**Neutral lipids and sphingolipids in the canine cancer cell line STSA (positive-ion lipidomics)**

STSA is one of a panel of canine tumour cell lines profiled to relate lipid composition to ferroptosis sensitivity. Untreated cells grown in RPMI with fetal bovine serum were washed, pelleted and extracted with methyl-tert-butyl ether before positive-ion reversed-phase LC-MS. This mode reports cholesteryl esters, ceramides, hexosylceramides, sphingomyelins, di- and triacylglycerols and sterols.

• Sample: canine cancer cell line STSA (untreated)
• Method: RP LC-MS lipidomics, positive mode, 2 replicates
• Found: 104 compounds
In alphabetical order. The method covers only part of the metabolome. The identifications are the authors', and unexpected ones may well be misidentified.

• CE 18:1
• CE 22:6
• Cer 18:0;O2/16:0
• Cer 18:0;O2/24:1
• Cer 18:1;O/24:0
• Cer 18:1;O/24:1
• Cer 18:1;O2/14:0
• Cer 18:1;O2/15:0
• Cer 18:1;O2/16:0
• Cer 18:1;O2/18:0
• Cer 18:1;O2/20:0
• Cer 18:1;O2/22:0
• Cer 18:1;O2/22:1
• Cer 18:1;O2/23:0: detected in 1 of 2
• Cer 18:1;O2/24:0
• Cer 18:1;O2/24:1
• Cer 18:1;O2/26:1
• Cer 18:2;O2/16:0
• Cer 18:2;O2/22:0
• Cer 18:2;O2/23:0
• Cer 18:2;O2/24:0
• Coenzyme Q10
• DG 14:0_16:0
• DG 14:0_16:1
• DG 16:0_16:0
• DG 16:0_16:1
• DG 16:0_17:1
• DG 16:0_18:0
• DG 16:0_18:1
• DG 16:0_20:3
• DG 16:0_20:4
• DG 16:0_22:1
• DG 16:0_24:1
• DG 16:1_18:1
• DG 16:1_24:0: detected in 1 of 2
• DG 17:2_18:0
• DG 18:0_18:0
• DG 18:0_18:1
• DG 18:0_20:2
• DG 18:0_20:4
• DG 18:0_22:3 (tentative)
• DG 18:0_22:4
• DG 18:0_22:5
• DG 18:1_18:1
• DG 18:1_18:2
• DG 18:1_19:1
• DG 18:1_20:2
• DG 18:1_20:4
• DG 18:1_22:1
• DG 18:1_22:2
• DG 18:1_22:3 (tentative)
• DG 18:1_22:4
• DG 18:1_22:5
• DG 18:1_22:6
• DG 18:1_24:1
• Hex2Cer 18:1;O2/16:0
• Hex2Cer 18:1;O2/24:0
• Hex2Cer 18:1;O2/24:1
• HexCer 18:1;O2/16:0
• HexCer 18:1;O2/22:0
• HexCer 18:1;O2/24:0
• HexCer 18:1;O2/26:1
• SM 32:1;O2
• SM 33:1;O2
• SM 34:0;O2
• SM 34:1;O2
• SM 34:2;O2
• SM 35:1;O2
• SM 36:1;O2
• SM 36:2;O2
• SM 38:1;O2
• SM 38:2;O2
• SM 40:1;O2
• SM 41:1;O2
• SM 42:1;O2
• SM 42:2;O2
• SM 42:3;O2
• SM 44:1;O2
• SM 44:2;O2
• ST 27:1;O
• ST 27:2;O
• TG 12:0_12:0_16:0: detected in 1 of 2
• TG 12:0_14:0_16:0: detected in 1 of 2
• TG 13:0_14:0_16:0: detected in 1 of 2
• TG 14:0_14:0_16:0
• TG 14:0_14:0_16:1
• TG 14:0_15:0_16:0
• TG 14:0_15:0_18:1
• TG 14:0_15:0_18:4
• TG 14:0_16:0_16:0
• TG 14:0_16:0_16:1
• TG 14:0_16:0_18:1
• TG 14:0_16:1_17:1
• TG 15:0_16:0_16:0
• TG 15:0_16:0_18:1
• TG 16:0_16:0_16:0
• TG 16:0_16:0_18:0
• TG 16:0_16:0_18:1
• TG 16:0_17:0_18:0
• TG 16:0_18:0_18:0
• TG 16:0_18:0_18:1
• TG 16:0_18:0_20:0
• TG 16:0_18:2_20:4
• TG 18:0_18:0_18:1

Two cholesteryl esters, CE 18:1 and CE 22:6, are detected in this line, and ceramides with long and very-long acyl chains (C14 to C26) are well represented. Most triacylglycerols carry saturated or monounsaturated chains, with TG 16:0_18:2_20:4 and TG 14:0_15:0_18:4 as polyunsaturated exceptions.